== Thymidylate synthase (TYMS) in Homo sapiens (entries 1 to 258 of 776) ==

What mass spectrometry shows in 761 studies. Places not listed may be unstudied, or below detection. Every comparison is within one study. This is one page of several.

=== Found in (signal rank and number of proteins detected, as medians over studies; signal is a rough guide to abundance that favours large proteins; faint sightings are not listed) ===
  giant cell tumor of bone cells | rank 150 of 7000 (1 study)
  1321N1 cells | rank 340 of 11000 (1 study)
  OV81.2 cells | rank 450 of 7200 (1 study)
  lymphoma cell lines | rank 570 of 9100 (1 study)
  HEK293A cells | rank 400 of 4400 (1 study)
  U2OS cells | rank 440 of 4800 (20 studies, middle half 310 to 820)
  KG-1a cells | rank 580 of 6000 (1 study)
  Jurkat cells | rank 580 of 5600 (19 studies, middle half 360 to 860)
  QBI-293 cells | rank 720 of 7000 (1 study)
  MD55A3 cells | rank 760 of 7700 (1 study)
  LN-18 cells | rank 420 of 2300 (1 study)
  UT-7 cells | rank 670 of 5900 (1 study)
  SK-MEL-2 cells | rank 730 of 6600 (1 study)
  HAP1 cells | rank 780 of 7000 (12 studies, middle half 670 to 1100)
  KARPAS-45 cells | rank 560 of 3400 (1 study)
  DU145 cells | rank 780 of 6200 (2 studies, 500 to 1100)
  HUVEC-CS cells | rank 760 of 5900 (1 study)
  143B cells | rank 670 of 4500 (1 study)
  LPS141 cells | rank 820 of 6600 (1 study)
  HPB-ALL cells | rank 580 of 3200 (1 study)
  P12-ICHIKAWA cells | rank 590 of 3300 (1 study)
  MO3.13 cells | rank 470 of 2000 (3 studies, 280 to 980)
  CD8+ CAR-T cells | rank 850 of 6400 (1 study)
  BLM cells | rank 940 of 7700 (1 study)
  HEK293 Flp-In cells | rank 990 of 8400 (1 study)
  PEER cells | rank 630 of 3400 (1 study)
  A2780 cells | rank 950 of 7300 (3 studies, 830 to 2000)
  CCRF-CEM cells | rank 680 of 3600 (1 study)
  Patu-T cells | rank 610 of 2800 (1 study)
  MOLT-16 cells | rank 670 of 3400 (1 study)
  UM-UC-3 cells | rank 750 of 4100 (2 studies, 580 to 920)
  U251 cells | rank 870 of 5400 (3 studies, 500 to 910)
  iPSC-derived midbrain progenitor cells | rank 970 of 6700 (1 study)
  HEL cells | rank 880 of 5500 (1 study)
  SK-MEL-239 cells | rank 820 of 4700 (1 study)
  WM239A cells | rank 1000 of 7200 (1 study)
  vertebra bone marrow | rank 940 of 5400 (1 study)
  hematopoietic stem cells | rank 750 of 3500 (1 study)
  U937 cells | rank 940 of 5400 (6 studies, 560 to 1400)
  KG-1 cells | rank 1000 of 6000 (1 study)
  ALL-SIL cells | rank 740 of 3300 (1 study)
  LUHMES cells | rank 890 of 4700 (2 studies, 690 to 1100)
  MM6 cells | rank 1000 of 5900 (1 study)
  EGI-1 cells | rank 1000 of 5800 (1 study)
  EA.hy926 cells | rank 1200 of 7900 (2 studies, 350 to 2000)
  IMR-90 cells | rank 1200 of 7500 (1 study)
  Flp-In 293 cells | rank 1200 of 7700 (1 study)
  neural progenitor cells | rank 1000 of 5700 (5 studies, 680 to 1300)
  SU-DIPGXIII cells | rank 700 of 2600 (1 study)
  MOLM-13 cells | rank 1000 of 5800 (3 studies, 810 to 2200)
  LOUCY cells | rank 830 of 3600 (1 study)
  AC16 cells | rank 1100 of 6500 (2 studies, 960 to 1300)
  PLB-985 cells | rank 1100 of 5900 (1 study)
  ECRF24 cells | rank 810 of 3300 (1 study)
  RS4;11 cells | rank 1100 of 5800 (1 study)
  K562 cells | rank 1100 of 6000 (22 studies, middle half 770 to 1200)
  RD cells (Homo sapiens with Enterovirus A71) | rank 740 of 2600 (1 study)
  T-REx-293 cells | rank 1200 of 7100 (2 studies, 1200 to 1300)
  TEX cells | rank 1200 of 6800 (1 study)
  Flp-In T-REx 293 cells | rank 1300 of 8300 (1 study)
  SIG-M5 cells | rank 1100 of 5800 (1 study)
  Huh-7 Lunet cells | rank 770 of 2700 (1 study)
  A673 cells | rank 1100 of 5900 (2 studies, 1100 to 1200)
  EOL-1 cells | rank 1100 of 5900 (1 study)
  HEK293 cells | rank 1100 of 5700 (50 studies, middle half 870 to 1500)
  Mono-Mac-6 cells | rank 1200 of 6000 (1 study)
  NCI-H1650 cells | rank 880 of 3300 (1 study)
  ACHN cells | rank 890 of 3400 (1 study)
  Ewing sarcoma cells | rank 1300 of 7300 (1 study)
  NLF cells | rank 910 of 3600 (1 study)
  ovarian clear cell carcinoma cells | rank 1200 of 6100 (1 study)
  C1R cells | rank 730 of 2200 (1 study)
  ERα-CALUX cells | rank 1100 of 4700 (1 study)
  LS174T cells | rank 1100 of 4700 (2 studies, 800 to 1300)
  CD4+ CAR-T cells | rank 1100 of 5100 (1 study)
  CD4+ T cells | rank 1400 of 7700 (3 studies, 1200 to 2000)
  ML-2 cells | rank 1200 of 5800 (1 study)
  GAMG cells | rank 1300 of 7000 (2 studies, 770 to 1800)
  Caki-2 cells | rank 900 of 3300 (1 study)
  HEL92.1.7 cells | rank 1200 of 5800 (1 study)
  A375 cells | rank 1200 of 5800 (13 studies, middle half 940 to 1800)
  diffuse intrinsic pontine glioma cells | rank 1000 of 4100 (1 study)
  iPSC-derived myoblasts | rank 1200 of 5700 (1 study)
  NCI-H1975 cells | rank 1400 of 7900 (1 study)
  U-87 MG cells | rank 1400 of 7900 (2 studies, 1400 to 1500)
  neural stem cells | rank 1500 of 8400 (2 studies, 1200 to 1700)
  tumor pericytes | rank 1200 of 5600 (1 study)
  OCI-AML2 cells | rank 1200 of 5200 (2 studies, 970 to 1400)
  Merkel cell carcinoma xenograft tumor (Homo sapiens with Mus musculus) | rank 1700 of 11000 (1 study)
  CHLA-266 cells | rank 850 of 2700 (1 study)
  A549-ACE2 cells | rank 1300 of 5700 (3 studies, 1200 to 1900)
  NCI-H23 cells | rank 1200 of 5400 (2 studies)
  SD-1 cells | rank 1300 of 5700 (1 study)
  SKM-1 cells | rank 1300 of 6000 (1 study)
  C-33 A cells | rank 620 of 1400 (1 study)
  SK-MEL-147 cells | rank 1500 of 8000 (1 study)
  CHME3 cells | rank 1000 of 3800 (1 study)
  HEK293T cells | rank 1300 of 5600 (39 studies, middle half 1000 to 1900)
  triple-negative breast cancer cells | rank 810 of 2300 (1 study)
  Caki-1 cells | rank 900 of 2800 (2 studies, 560 to 1200)
  A375R cells | rank 1300 of 5600 (1 study)
  WM-266-4 cells | rank 850 of 2500 (1 study)
  MelJuSo cells | rank 1200 of 5000 (2 studies, 920 to 1500)
  Panc-1 cells | rank 1400 of 6600 (5 studies, 1200 to 2400)
  OCI-AML5 cells | rank 1300 of 5900 (1 study)
  colon cancer cells | rank 1400 of 6100 (1 study)
  A1847 cells | rank 1200 of 4400 (1 study)
  SUP-T1 cells | rank 920 of 2700 (2 studies, 720 to 1100)
  SET-2 cells | rank 1400 of 5900 (1 study)
  pancreatic stellate cells | rank 1200 of 4200 (1 study)
  hTERT RPE-1 cells | rank 1400 of 6100 (2 studies, 1000 to 1800)
  ES-2 cells | rank 1200 of 4800 (1 study)
  HSB-2 cells | rank 1000 of 3300 (1 study)
  osteosarcoma cells | rank 1500 of 7100 (1 study)
  B-ALL cells | rank 780 of 1800 (1 study)
  blastocyst | rank 1400 of 5800 (1 study)
  MOLT-4 cells | rank 1400 of 5600 (2 studies, 670 to 2100)
  melanoma cells | rank 1600 of 7400 (1 study)
  trophectoderm-like cells | rank 1700 of 8600 (1 study)
  RC-K8 cells | rank 1600 of 7800 (1 study)
  T24 cells | rank 1000 of 3000 (3 studies, 340 to 2200)
  PC-3 cells | rank 1500 of 6600 (8 studies, middle half 1000 to 1900)
  HL-60 cells | rank 1200 of 3800 (5 studies, 690 to 1400)
  1BR3-hTERT cells | rank 1600 of 7400 (1 study)
  PL-21 cells | rank 1500 of 5700 (1 study)
  NALM-6 cells | rank 1700 of 8100 (1 study)
  A549 cells (Homo sapiens with Influenza B virus) | rank 1400 of 5300 (1 study)
  epithelial cells | rank 1000 of 2900 (1 study)
  urothelial tumor cells | rank 1200 of 3700 (1 study)
  HK-2 cells (Homo sapiens with Severe acute respiratory syndrome coronavirus 2) | rank 1300 of 4300 (1 study)
  Kasumi-1 cells | rank 1300 of 4500 (3 studies, 1300 to 2000)
  MNT-1 cells | rank 1500 of 5800 (2 studies, 1200 to 1800)
  786-O cells | rank 860 of 1900 (2 studies, 840 to 870)
  hESC-derived organoids | rank 1700 of 7200 (1 study)
  LP-1 cells | rank 1800 of 8100 (1 study)
  OMM2.5 cells | rank 1200 of 3400 (1 study)
  A549-ACE2 cells (Homo sapiens with Severe acute respiratory syndrome coronavirus 2) | rank 1500 of 5700 (3 studies, 1300 to 2300)
  A-498 cells | rank 1200 of 3300 (1 study)
  HCT-15 cells | rank 1500 of 5900 (2 studies, 1400 to 1700)
  bladder cancer cell lines | rank 1400 of 4900 (1 study)
  SH-SY5Y cells | rank 1700 of 7300 (14 studies, middle half 1200 to 3700)
  HMEC-1 cells | rank 1200 of 3300 (1 study)
  NCI-H660 cells | rank 2000 of 9500 (1 study)
  BJ-5ta cells | rank 1600 of 6400 (1 study)
  OPM-2 cells | rank 1900 of 8100 (1 study)
  SUIT-2 cells | rank 1000 of 2300 (2 studies, 920 to 1100)
  HCT116 cells | rank 1500 of 5400 (29 studies, middle half 1200 to 1800)
  brain organoids (Homo sapiens with Oropouche virus) | rank 1500 of 5200 (1 study)
  D283 Med cells | rank 2000 of 9600 (1 study)
  Huh7 cells | rank 1800 of 7200 (9 studies, middle half 1500 to 2800)
  brain microvascular endothelial cells | rank 1500 of 4900 (5 studies, 910 to 2100)
  MDA-MB-468 cells | rank 1600 of 5600 (5 studies, 980 to 2400)
  IMR-32 cells | rank 1200 of 3200 (1 study)
  Ramos cells | rank 1600 of 5500 (4 studies, 1000 to 1800)
  MFM223 and MDA-MB-231 cells | rank 1800 of 6900 (1 study)
  IGROV1 cells | rank 1500 of 5200 (1 study)
  glioma stem cells | rank 2000 of 8500 (2 studies, 1400 to 2600)
  MV4-11 cells | rank 1700 of 6300 (6 studies, 1200 to 2300)
  brain endothelial cells | rank 2000 of 8500 (1 study)
  embryoid bodies | rank 1800 of 7200 (1 study)
  22Rv1 cells | rank 1600 of 5500 (6 studies, 610 to 3600)
  RKO cells | rank 1500 of 4700 (8 studies, middle half 1200 to 1800)
  MDA-MB-231 cells | rank 1500 of 4700 (31 studies, middle half 1100 to 1900)
  LX-2 cells | rank 1900 of 7300 (2 studies, 1100 to 2600)
  OCI-AML3 cells | rank 1600 of 5200 (2 studies, 1500 to 1600)
  T cells | rank 1400 of 3900 (6 studies, 410 to 2800)
  NCH82 cells | rank 1100 of 2600 (1 study)
  HMy2.C1R cells | rank 1900 of 7700 (1 study)
  neural stem cell spheroids | rank 1100 of 2600 (1 study)
  A549 cells (Homo sapiens with Simian adenovirus Y25 with Severe acute respiratory syndrome coronavirus 2) | rank 1800 of 6400 (1 study)
  THP-1 cells | rank 1600 of 5100 (15 studies, middle half 1100 to 2100)
  cerebral organoids | rank 1500 of 4700 (5 studies, 1100 to 2500)
  LN-229 cells | rank 1200 of 2900 (1 study)
  T-ALL cells | rank 2000 of 7500 (1 study)
  OECM-1 cells | rank 1900 of 6700 (1 study)
  telencephalic organoids | rank 1800 of 5900 (1 study)
  U1 cells (Homo sapiens with Human immunodeficiency virus 1) | rank 1800 of 6400 (1 study)
  OVCAR-8 cells | rank 1800 of 6000 (3 studies, 1500 to 3100)
  Huh1 cells | rank 1800 of 5900 (2 studies, 1300 to 2300)
  NBL-S cells | rank 1400 of 3900 (1 study)
  Burkitt lymphoma tumor | rank 1600 of 4900 (1 study)
  AMO-1 cells | rank 1200 of 2600 (1 study)
  SQ20B cells | rank 1300 of 3200 (1 study)
  H4 cells | rank 1700 of 5100 (1 study)
  OV231 cells | rank 2000 of 7200 (1 study)
  NB4 cells | rank 1600 of 4900 (2 studies, 1200 to 2100)
  SKOV3-IP1 cells | rank 1900 of 6300 (1 study)
  LS180 cells | rank 2500 of 11000 (1 study)
  SEM cells | rank 2100 of 8100 (1 study)
  MIA PaCa-2 cells | rank 1700 of 5200 (9 studies, middle half 1300 to 1800)
  DLD-1 cells | rank 1500 of 4200 (8 studies, middle half 1300 to 1700)
  H460 cells | rank 1900 of 6500 (1 study)
  H1299 cells | rank 2000 of 7300 (3 studies, 1100 to 2600)
  prostate cancer cells | rank 1800 of 5800 (2 studies, 1200 to 2500)
  SK-HEP-1 cells | rank 1400 of 3600 (1 study)
  ChiPS4 cells | rank 1500 of 3900 (1 study)
  iPSC-derived neural stem cells | rank 940 of 1500 (1 study)
  induced pluripotent stem cells | rank 2100 of 7700 (15 studies, middle half 1700 to 3000)
  BT-474 cells | rank 1900 of 6100 (3 studies, 1900 to 2400)
  MM.1S cells | rank 1900 of 5900 (7 studies, 1100 to 3000)
  cholangiocytes | rank 2100 of 7500 (1 study)
  SK-MEL-28 cells | rank 2600 of 11000 (1 study)
  LM3 cells | rank 1800 of 5300 (1 study)
  MUTZ-3 cells | rank 1600 of 4200 (1 study)
  NCI-H2030 cells | rank 1900 of 5600 (2 studies)
  GSC456 glioblastoma stem cells | rank 2100 of 7000 (1 study)
  iPSC-derived neural stem cells (Homo sapiens with Dengue virus) | rank 990 of 1500 (1 study)
  OCI-Ly1 cells | rank 2300 of 7900 (1 study)
  HCCLM3 cells | rank 2000 of 5800 (1 study)
  SCaBER cells | rank 1900 of 5400 (1 study)
  umbilical vein endothelial cells | rank 2000 of 5600 (4 studies, 1300 to 3300)
  Hs 578T cells | rank 2000 of 5500 (1 study)
  Ewing sarcoma xenograft tumors (Homo sapiens with Mus musculus) | rank 2000 of 5600 (1 study)
  293T cells (Homo sapiens with Severe acute respiratory syndrome coronavirus 2) | rank 2300 of 7600 (1 study)
  ME-1 cells | rank 2000 of 5800 (1 study)
  HepG2 cells | rank 2300 of 7200 (13 studies, middle half 1900 to 2700)
  dental pulp stem cells | rank 1800 of 4400 (1 study)
  Huh7 xenograft tumor (Homo sapiens with Mus musculus) | rank 1800 of 4400 (1 study)
  H9 embryonic stem cells | rank 1800 of 4600 (1 study)
  podocytes | rank 1400 of 2700 (2 studies)
  SNU-387 cells | rank 2100 of 6300 (2 studies, 2000 to 2300)
  pelvis bone marrow | rank 2000 of 5500 (1 study)
  KGN cells | rank 1600 of 3500 (1 study)
  RPE1 cells | rank 1500 of 3000 (3 studies, 1100 to 1600)
  THP-1 cells (Homo sapiens with Semliki Forest virus) | rank 1900 of 4900 (1 study)
  glioblastoma cells | rank 2000 of 5400 (4 studies, 1400 to 4100)
  A549-ACE2 cells (Homo sapiens with Severe acute respiratory syndrome-related coronavirus) | rank 2100 of 5700 (1 study)
  BT40 cells | rank 1900 of 4600 (1 study)
  Expi293F cells | rank 1600 of 3400 (1 study)
  aortic endothelial cells | rank 2600 of 8600 (1 study)
  JHOC-5 cells | rank 2300 of 6900 (2 studies, 1800 to 2800)
  lentoid bodies | rank 2600 of 8700 (1 study)
  NT2-D1 cells | rank 1900 of 4800 (1 study)
  COR-L24 cells | rank 2600 of 8500 (1 study)
  SW480 cells | rank 2300 of 6700 (8 studies, middle half 1800 to 2400)
  293T cells | rank 2100 of 5400 (2 studies, 1800 to 2400)
  KBM-7 cells | rank 2500 of 7500 (1 study)
  OVCAR-3 cells | rank 2700 of 8700 (2 studies, 1600 to 3700)
  SNU-C5 cells (Homo sapiens with Escherichia coli) | rank 2700 of 9100 (1 study)
  HT-1080 cells | rank 2000 of 5000 (5 studies, 1200 to 2500)
  UMRC-2 cells | rank 1400 of 2400 (1 study)
  AC16 cells (Homo sapiens with Severe acute respiratory syndrome coronavirus 2) | rank 1900 of 4400 (1 study)
  RD cells | rank 2600 of 7700 (2 studies, 2300 to 2800)
  induced neurons | rank 2300 of 5900 (3 studies, 2100 to 2900)
  Huh7 cells (Homo sapiens with Severe acute respiratory syndrome coronavirus 2) | rank 2300 of 5900 (2 studies, 1500 to 3000)
  MRC-5 cells | rank 1800 of 3500 (1 study)
  CaOV3 cells | rank 2100 of 5000 (1 study)
  MDA-MB-231-LM2 cells | rank 2200 of 5600 (1 study)
  Caco-2 cells | rank 2200 of 5700 (4 studies, 1200 to 2700)
  SNU-C5 cells | rank 2600 of 8000 (1 study)
  RPTEC/TERT1 cells | rank 1700 of 3300 (2 studies, 1500 to 1900)
  dermal fibroblasts | rank 2500 of 7100 (2 studies, 620 to 4400)
  MAST109 cells | rank 2800 of 8700 (1 study)
  KMS-34 cells | rank 2000 of 4700 (1 study)
  HPNE cells | rank 2100 of 4900 (1 study)
  iPS cells | rank 2600 of 7100 (2 studies, 2100 to 3000)
  trophoblast stem cells | rank 2200 of 5200 (2 studies, 1500 to 2800)
  RERF-LC-KJ cells | rank 1700 of 3300 (1 study)